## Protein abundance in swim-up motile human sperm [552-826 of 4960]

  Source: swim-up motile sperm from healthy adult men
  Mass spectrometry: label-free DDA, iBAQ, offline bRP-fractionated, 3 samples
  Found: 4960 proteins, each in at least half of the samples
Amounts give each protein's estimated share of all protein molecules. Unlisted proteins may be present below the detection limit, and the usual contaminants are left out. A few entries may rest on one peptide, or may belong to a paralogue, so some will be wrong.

| rank | gene | protein id | amount (%) | seen in |
| --- | --- | --- | --- | --- |
| 552 | CNDP2 | Q96KP4 | 0.031 | 3/3 |
| 553 | DYNLT1 | P63172 | 0.031 | 3/3 |
| 554 | RPN1 | P04843 | 0.031 | 3/3 |
| 555 | HAGH | Q16775 | 0.031 | 3/3 |
| 556 | SPMIP9 | Q96LM6 | 0.03 | 3/3 |
| 557 | PSMD12 | O00232 | 0.03 | 3/3 |
| 558 | NME5 | P56597 | 0.03 | 3/3 |
| 559 | FGL1 | Q08830 | 0.03 | 3/3 |
| 560 | GSTP1 | P09211 | 0.03 | 3/3 |
| 561 | NT5C1B | Q96P26 | 0.03 | 3/3 |
| 562 | HSPA4 | P34932 | 0.03 | 3/3 |
| 563 | RPL7 | P18124 | 0.03 | 3/3 |
| 564 | DDT/DDTL | P30046 | 0.03 | 3/3 |
| 565 | HADH | Q16836 | 0.03 | 3/3 |
| 566 | BLVRB | P30043 | 0.03 | 3/3 |
| 567 | PSMD13 | Q9UNM6 | 0.03 | 3/3 |
| 568 | NUDC | Q9Y266 | 0.03 | 3/3 |
| 569 | SMCP | P49901 | 0.029 | 3/3 |
| 570 | RPL36 | Q9Y3U8 | 0.029 | 3/3 |
| 571 | IRGC | Q6NXR0 | 0.029 | 3/3 |
| 572 | ACAA2 | P42765 | 0.029 | 3/3 |
| 573 | CTSF | Q9UBX1 | 0.029 | 3/3 |
| 574 | ACSL6 | Q9UKU0 | 0.029 | 3/3 |
| 575 | ACADVL | P49748 | 0.029 | 3/3 |
| 576 | NUP54 | Q7Z3B4 | 0.029 | 3/3 |
| 577 | ACLY | P53396 | 0.029 | 3/3 |
| 578 | HMGB2 | P26583 | 0.028 | 3/3 |
| 579 | HSPA9 | P38646 | 0.028 | 3/3 |
| 580 | YWHAQ | P27348 | 0.028 | 3/3 |
| 581 | BSG | P35613 | 0.028 | 3/3 |
| 582 | AIFM1 | O95831 | 0.028 | 3/3 |
| 583 | DNAJB11 | Q9UBS4 | 0.028 | 3/3 |
| 584 | KLHL10 | Q6JEL2 | 0.028 | 3/3 |
| 585 | MYL6B | P14649 | 0.028 | 3/3 |
| 586 | RPN2 | P04844 | 0.028 | 3/3 |
| 587 | SH3GLB1 | Q9Y371 | 0.028 | 3/3 |
| 588 | RPL6 | Q02878 | 0.028 | 3/3 |
| 589 | BANF2 | Q9H503 | 0.028 | 3/3 |
| 590 | GSN | P06396 | 0.028 | 3/3 |
| 591 | ME2 | P23368 | 0.027 | 3/3 |
| 592 | ECI2 | O75521 | 0.027 | 3/3 |
| 593 | GFPT1 | Q06210 | 0.027 | 3/3 |
| 594 | TBL2 | Q9Y4P3 | 0.027 | 3/3 |
| 595 | MNDA | P41218 | 0.027 | 2/3 |
| 596 | TEX35 | Q5T0J7 | 0.027 | 3/3 |
| 597 | NUP93 | Q8N1F7 | 0.027 | 3/3 |
| 598 | RSPH14 | Q9UHP6 | 0.027 | 3/3 |
| 599 | DNAH17 | Q9UFH2 | 0.027 | 3/3 |
| 600 | IQCF5 | A8MTL0 | 0.027 | 3/3 |
| 601 | ARF6 | P62330 | 0.027 | 3/3 |
| 602 | SLC39A3 | Q9BRY0 | 0.027 | 3/3 |
| 603 | TXN | P10599 | 0.027 | 3/3 |
| 604 | PDHA1 | P08559 | 0.027 | 3/3 |
| 605 | TMED7/TICAM2 | Q9Y3B3 | 0.027 | 3/3 |
| 606 | NPC2 | P61916 | 0.027 | 3/3 |
| 607 | PSME4 | Q14997 | 0.027 | 3/3 |
| 608 | RPS15A | P62244 | 0.027 | 3/3 |
| 609 | ELANE | P08246 | 0.027 | 2/3 |
| 610 | SPATC1 | Q76KD6 | 0.027 | 3/3 |
| 611 | ANXA2 | P07355 | 0.027 | 3/3 |
| 612 | TMEM239 | Q8WW34 | 0.027 | 3/3 |
| 613 | CCDC188 | H7C350 | 0.026 | 3/3 |
| 614 | FAF1 | Q9UNN5 | 0.026 | 3/3 |
| 615 | UBE2D3 | P61077 | 0.026 | 3/3 |
| 616 | RPL5 | P46777 | 0.026 | 3/3 |
| 617 | DNAI1 | Q9UI46 | 0.026 | 3/3 |
| 618 | OXCT2 | Q9BYC2 | 0.026 | 3/3 |
| 619 | RAB28 | P51157 | 0.026 | 3/3 |
| 620 | BRI3 | O95415 | 0.026 | 3/3 |
| 621 | PFKM | P08237 | 0.026 | 3/3 |
| 622 | IDH1 | O75874 | 0.026 | 3/3 |
| 623 | CFAP45 | Q9UL16 | 0.026 | 3/3 |
| 624 | IARS2 | Q9NSE4 | 0.026 | 3/3 |
| 625 | RPS14 | P62263 | 0.026 | 3/3 |
| 626 | SPMIP4 | Q8N865 | 0.026 | 3/3 |
| 627 | LCP1 | P13796 | 0.026 | 3/3 |
| 628 | NME8 | Q8N427 | 0.026 | 3/3 |
| 629 | SEC11A | P67812 | 0.026 | 3/3 |
| 630 | PITRM1 | Q5JRX3 | 0.026 | 3/3 |
| 631 | MAN2C1 | Q9NTJ4 | 0.025 | 3/3 |
| 632 | TOMM34 | Q15785 | 0.025 | 3/3 |
| 633 | LRRCC1 | Q9C099 | 0.025 | 3/3 |
| 634 | RIBC2 | Q9H4K1 | 0.025 | 3/3 |
| 635 | FARSB | Q9NSD9 | 0.025 | 3/3 |
| 636 | IPO5 | O00410 | 0.025 | 3/3 |
| 637 | MAL2 | Q969L2 | 0.025 | 3/3 |
| 638 | POC1B | Q8TC44 | 0.025 | 3/3 |
| 639 | SUGT1 | Q9Y2Z0 | 0.025 | 3/3 |
| 640 | DYNLT2 | Q8IZS6 | 0.025 | 3/3 |
| 641 | NAGK | Q9UJ70 | 0.025 | 3/3 |
| 642 | PPP6C | O00743 | 0.025 | 3/3 |
| 643 | PRCP | P42785 | 0.025 | 3/3 |
| 644 | CMTM1 | Q8IZ96 | 0.025 | 3/3 |
| 645 | SYNGR2 | O43760 | 0.025 | 3/3 |
| 646 | DNAH8 | Q96JB1 | 0.025 | 3/3 |
| 647 | FAM24A | A6NFZ4 | 0.025 | 3/3 |
| 648 | PSMC6 | P62333 | 0.025 | 3/3 |
| 649 | PSMC1 | P62191 | 0.025 | 3/3 |
| 650 | CFAP276 | Q5T5A4 | 0.025 | 3/3 |
| 651 | SEPTIN4 | O43236 | 0.024 | 3/3 |
| 652 | PSMC3 | P17980 | 0.024 | 3/3 |
| 653 | DNAL1 | Q4LDG9 | 0.024 | 3/3 |
| 654 | NACA | Q13765 | 0.024 | 3/3 |
| 655 | TUBB2A | Q13885 | 0.024 | 3/3 |
| 656 | DNAJB6 | O75190 | 0.024 | 3/3 |
| 657 | TOMM40 | O96008 | 0.024 | 3/3 |
| 658 | RPL11 | P62913 | 0.024 | 3/3 |
| 659 | NDUFA4 | O00483 | 0.024 | 3/3 |
| 660 | PRKRA | O75569 | 0.024 | 3/3 |
| 661 | CYB5R3 | P00387 | 0.024 | 3/3 |
| 662 | RPS11 | P62280 | 0.024 | 3/3 |
| 663 | CAPZA1 | P52907 | 0.024 | 3/3 |
| 664 | APEH | P13798 | 0.024 | 3/3 |
| 665 | NDUFA8 | P51970 | 0.024 | 3/3 |
| 666 | CFAP161 | Q6P656 | 0.024 | 3/3 |
| 667 | MYADM | Q96S97 | 0.024 | 3/3 |
| 668 | PSMD7 | P51665 | 0.024 | 3/3 |
| 669 | TRIM42 | Q8IWZ5 | 0.024 | 3/3 |
| 670 | TUBA1A | Q71U36 | 0.024 | 3/3 |
| 671 | UBE2V1 | Q13404 | 0.024 | 3/3 |
| 672 | WDR77 | Q9BQA1 | 0.024 | 3/3 |
| 673 | CPZ | Q66K79 | 0.024 | 3/3 |
| 674 | CBR1 | P16152 | 0.024 | 3/3 |
| 675 | GDE1 | Q9NZC3 | 0.023 | 3/3 |
| 676 | BANF1 | O75531 | 0.023 | 3/3 |
| 677 | NDUFB4 | O95168 | 0.023 | 3/3 |
| 678 | IVD | P26440 | 0.023 | 3/3 |
| 679 | LYRM7 | Q5U5X0 | 0.023 | 3/3 |
| 680 | IMMT | Q16891 | 0.023 | 3/3 |
| 681 | CYC1 | P08574 | 0.023 | 3/3 |
| 682 | SLC25A19 | Q9HC21 | 0.023 | 3/3 |
| 683 | FKBP1A | P62942 | 0.023 | 3/3 |
| 684 | MAP1LC3A | Q9H492 | 0.023 | 3/3 |
| 685 | DPP4 | P27487 | 0.023 | 3/3 |
| 686 | TMED9 | Q9BVK6 | 0.023 | 3/3 |
| 687 | FAAH | O00519 | 0.023 | 3/3 |
| 688 | GCA | P28676 | 0.023 | 2/3 |
| 689 | GLIPR1L1 | Q6UWM5 | 0.023 | 3/3 |
| 690 | GLRX3 | O76003 | 0.023 | 3/3 |
| 691 | TUFM | P49411 | 0.023 | 3/3 |
| 692 | DAD1 | P61803 | 0.022 | 3/3 |
| 693 | IZUMO1 | Q8IYV9 | 0.022 | 3/3 |
| 694 | HINT1 | P49773 | 0.022 | 3/3 |
| 695 | SPATA31J1 | A6NFR6 | 0.022 | 3/3 |
| 696 | CFAP53 | Q96M91 | 0.022 | 3/3 |
| 697 | ANXA4 | P09525 | 0.022 | 3/3 |
| 698 | NFS1 | Q9Y697 | 0.022 | 3/3 |
| 699 | PRMT5 | O14744 | 0.022 | 3/3 |
| 700 | AK2 | P54819 | 0.022 | 3/3 |
| 701 | PRKACG | P22612 | 0.022 | 3/3 |
| 702 | ARRDC5 | A6NEK1 | 0.022 | 3/3 |
| 703 | RAB7A | P51149 | 0.022 | 3/3 |
| 704 | EEF1D | P29692 | 0.022 | 3/3 |
| 705 | OTUB1 | Q96FW1 | 0.022 | 3/3 |
| 706 | CNIH4 | Q9P003 | 0.022 | 3/3 |
| 707 | CSTB | P04080 | 0.022 | 3/3 |
| 708 | SPATA32 | Q96LK8 | 0.022 | 3/3 |
| 709 | TSSK6 | Q9BXA6 | 0.022 | 3/3 |
| 710 | RPL4 | P36578 | 0.022 | 3/3 |
| 711 | CLTA | P09496 | 0.022 | 3/3 |
| 712 | RPS27 | P42677 | 0.022 | 3/3 |
| 713 | RPL13A/RPL13AP3 | P40429 | 0.021 | 3/3 |
| 714 | UBA1 | P22314 | 0.021 | 3/3 |
| 715 | ATP1A1 | P05023 | 0.021 | 3/3 |
| 716 | CMAS | Q8NFW8 | 0.021 | 3/3 |
| 717 | CKLF | Q9UBR5 | 0.021 | 3/3 |
| 718 | NUP35 | Q8NFH5 | 0.021 | 3/3 |
| 719 | RPS5 | P46782 | 0.021 | 3/3 |
| 720 | SEPTIN10 | Q9P0V9 | 0.021 | 3/3 |
| 721 | NUTF2 | P61970 | 0.021 | 3/3 |
| 722 | CST3 | P01034 | 0.021 | 3/3 |
| 723 | RANBP1 | P43487 | 0.021 | 3/3 |
| 724 | PCBP1 | Q15365 | 0.021 | 3/3 |
| 725 | SEPTIN7 | Q16181 | 0.021 | 3/3 |
| 726 | RPL37A | P61513 | 0.021 | 3/3 |
| 727 | TMED4 | Q7Z7H5 | 0.021 | 3/3 |
| 728 | MYH9 | P35579 | 0.021 | 3/3 |
| 729 | DDB1 | Q16531 | 0.02 | 3/3 |
| 730 | UBE2L5 | A0A1B0GUS4 | 0.02 | 3/3 |
| 731 | AK8 | Q96MA6 | 0.02 | 3/3 |
| 732 | KPNB1 | Q14974 | 0.02 | 3/3 |
| 733 | KPNA3 | O00505 | 0.02 | 3/3 |
| 734 | GNAI2 | P04899 | 0.02 | 3/3 |
| 735 | TXNL1 | O43396 | 0.02 | 3/3 |
| 736 | CFAP95 | Q5VTT2 | 0.02 | 3/3 |
| 737 | UBE2M | P61081 | 0.02 | 3/3 |
| 738 | YWHAG | P61981 | 0.02 | 3/3 |
| 739 | FKBP2 | P26885 | 0.02 | 3/3 |
| 740 | PSMD14 | O00487 | 0.02 | 3/3 |
| 741 | ISOC2 | Q96AB3 | 0.02 | 3/3 |
| 742 | CORO1A | P31146 | 0.02 | 2/3 |
| 743 | LYPLA1 | O75608 | 0.02 | 3/3 |
| 744 | APOO | Q9BUR5 | 0.02 | 3/3 |
| 745 | WDR1 | O75083 | 0.02 | 3/3 |
| 746 | RABAC1 | Q9UI14 | 0.02 | 3/3 |
| 747 | CDC37 | Q16543 | 0.02 | 3/3 |
| 748 | MT-ATP8 | P03928 | 0.02 | 3/3 |
| 749 | PLCZ1 | Q86YW0 | 0.02 | 3/3 |
| 750 | DARS1 | P14868 | 0.019 | 3/3 |
| 751 | DNAI2 | Q9GZS0 | 0.019 | 3/3 |
| 752 | HMGB1/HMGB1P1 | P09429 | 0.019 | 2/3 |
| 753 | CFAP58 | Q5T655 | 0.019 | 3/3 |
| 754 | GPD1L | Q8N335 | 0.019 | 3/3 |
| 755 | SPINT3 | P49223 | 0.019 | 3/3 |
| 756 | USP14 | P54578 | 0.019 | 3/3 |
| 757 | RPS17 | P08708 | 0.019 | 3/3 |
| 758 | PSMC4 | P43686 | 0.019 | 3/3 |
| 759 | SLC25A4 | P12235 | 0.019 | 3/3 |
| 760 | RPL23A | P62750 | 0.019 | 3/3 |
| 761 | RNASE13 | Q5GAN3 | 0.019 | 3/3 |
| 762 | PPM1A | P35813 | 0.019 | 3/3 |
| 763 | CFAP144P1 | Q6ZVS7 | 0.019 | 3/3 |
| 764 | PSMF1 | Q92530 | 0.019 | 3/3 |
| 765 | SAXO4 | Q7Z5V6 | 0.019 | 3/3 |
| 766 | DPP7 | Q9UHL4 | 0.019 | 3/3 |
| 767 | RPL35A | P18077 | 0.019 | 3/3 |
| 768 | RPS2 | P15880 | 0.019 | 3/3 |
| 769 | RPL27A | P46776 | 0.019 | 3/3 |
| 770 | DNAJC5 | Q9H3Z4 | 0.019 | 3/3 |
| 771 | RIBC1 | Q8N443 | 0.019 | 3/3 |
| 772 | B2M | P61769 | 0.019 | 3/3 |
| 773 | GARS1 | P41250 | 0.019 | 3/3 |
| 774 | FAM170A | A1A519 | 0.019 | 3/3 |
| 775 | UBE2I | P63279 | 0.018 | 3/3 |
| 776 | TMX4 | Q9H1E5 | 0.018 | 3/3 |
| 777 | CSE1L | P55060 | 0.018 | 3/3 |
| 778 | TSSK1B | Q9BXA7 | 0.018 | 3/3 |
| 779 | SPEM2 | Q0P670 | 0.018 | 3/3 |
| 780 | MDK | P21741 | 0.018 | 3/3 |
| 781 | VPS29 | Q9UBQ0 | 0.018 | 3/3 |
| 782 | RPS3A | P61247 | 0.018 | 3/3 |
| 783 | GLO1 | Q04760 | 0.018 | 3/3 |
| 784 | PPEF1 | O14829 | 0.018 | 3/3 |
| 785 | ANPEP | P15144 | 0.018 | 3/3 |
| 786 | NDUFB10 | O96000 | 0.018 | 3/3 |
| 787 | TEX46 | H3BTG2 | 0.018 | 3/3 |
| 788 | CSNK1A1 | P48729 | 0.018 | 3/3 |
| 789 | ERGIC3 | Q9Y282 | 0.018 | 3/3 |
| 790 | FN1 | P02751 | 0.018 | 3/3 |
| 791 | ACTR2 | P61160 | 0.018 | 3/3 |
| 792 | SPACA7 | Q96KW9 | 0.018 | 3/3 |
| 793 | DCTN1 | Q14203 | 0.018 | 3/3 |
| 794 | RPL8 | P62917 | 0.018 | 3/3 |
| 795 | RPS26/RPS26P11 | P62854 | 0.018 | 3/3 |
| 796 | LRRC51 | Q96E66 | 0.018 | 3/3 |
| 797 | RALA | P11233 | 0.018 | 3/3 |
| 798 | ALDH1A2 | O94788 | 0.018 | 3/3 |
| 799 | TXNDC17 | Q9BRA2 | 0.018 | 3/3 |
| 800 | BPIFA3 | Q9BQP9 | 0.018 | 3/3 |
| 801 | RPL24 | P83731 | 0.018 | 3/3 |
| 802 | SDHD | O14521 | 0.018 | 3/3 |
| 803 | GSR | P00390 | 0.018 | 3/3 |
| 804 | IZUMO3 | Q5VZ72 | 0.017 | 3/3 |
| 805 | DNAJA2 | O60884 | 0.017 | 3/3 |
| 806 | TXNDC2 | Q86VQ3 | 0.017 | 3/3 |
| 807 | PGAM5 | Q96HS1 | 0.017 | 3/3 |
| 808 | HIGD1A | Q9Y241 | 0.017 | 3/3 |
| 809 | SFN | P31947 | 0.017 | 3/3 |
| 810 | NDUFA7 | O95182 | 0.017 | 3/3 |
| 811 | GNB1 | P62873 | 0.017 | 3/3 |
| 812 | ITGB2 | P05107 | 0.017 | 3/3 |
| 813 | MT-CO3 | P00414 | 0.017 | 3/3 |
| 814 | USP7 | Q93009 | 0.017 | 3/3 |
| 815 | SPATA33 | Q96N06 | 0.017 | 3/3 |
| 816 | NDUFS1 | P28331 | 0.017 | 3/3 |
| 817 | UBXN6 | Q9BZV1 | 0.017 | 3/3 |
| 818 | NDRG1 | Q92597 | 0.017 | 3/3 |
| 819 | LRRC23 | Q53EV4 | 0.017 | 3/3 |
| 820 | CD63 | P08962 | 0.017 | 2/3 |
| 821 | PPP3CC | P48454 | 0.017 | 3/3 |
| 822 | DAZAP1 | Q96EP5 | 0.017 | 3/3 |
| 823 | NUP58 | Q9BVL2 | 0.017 | 3/3 |
| 824 | CD177 | Q8N6Q3 | 0.017 | 3/3 |
| 825 | TEX53 | A0A1B0GU33 | 0.017 | 3/3 |
| 826 | EFCAB6 | Q5THR3 | 0.017 | 3/3 |